**Toxoplasma gondii TGGT1_306670 NADH-ubiquinone reductase complex 1 MLRQ subunit**

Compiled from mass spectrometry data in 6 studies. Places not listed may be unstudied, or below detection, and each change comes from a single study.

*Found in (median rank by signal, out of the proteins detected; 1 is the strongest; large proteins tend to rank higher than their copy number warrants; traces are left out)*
• cultured cells — #520 of 2600 (1 study)
• tachyzoites — #970 of 4400 (3 studies, 760 to 1400)

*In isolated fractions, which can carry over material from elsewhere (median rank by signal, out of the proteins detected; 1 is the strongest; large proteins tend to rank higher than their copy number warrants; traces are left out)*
• tachyzoites, cytoskeleton — #190 of 980 (1 study)

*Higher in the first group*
• 1% oxygen vs 21% oxygen, in parasites with wild-type TgPRO, in Toxoplasma gondii tachyzoites (RH dKU80 background) complemented with TgPRO, grown in human fibroblasts and isolated: 1.6x (n=3)
• 1% oxygen vs 21% oxygen, in parasites with RNA-binding-deficient TgPRO mutant, in Toxoplasma gondii tachyzoites (RH dKU80 background) complemented with TgPRO, grown in human fibroblasts and isolated: 1.3x (n=3)